# Plasmodium falciparum PF3D7_0521900 (Uncharacterized protein)

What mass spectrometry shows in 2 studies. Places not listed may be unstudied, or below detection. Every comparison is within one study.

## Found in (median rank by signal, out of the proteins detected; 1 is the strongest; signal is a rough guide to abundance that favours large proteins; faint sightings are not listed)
- stage V gametocytes; #1200 of 2300 (1 study)
- gametocytes; #2100 of 4700 (1 study)
- cultured cells; #2300 of 4100 (1 study)

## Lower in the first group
- GD1 knockout vs wild type, day 3, in Plasmodium falciparum gametocytes in cultured human red blood cells: 2.9-fold (n=5)
- GD1 knockout vs wild type, day 5, in Plasmodium falciparum gametocytes in cultured human red blood cells: 3.8-fold (n=5)
- DPL deletion vs wild type, day 6, in Plasmodium falciparum IGP2 gametocytes in cultured human red blood cells: 2.7-fold (n=4)
- DPL deletion vs wild type, day 9, in Plasmodium falciparum IGP2 gametocytes in cultured human red blood cells: 3.2-fold (n=4)
- DPL deletion vs wild type, day 12, in Plasmodium falciparum IGP2 gametocytes in cultured human red blood cells: 4.8-fold (n=4)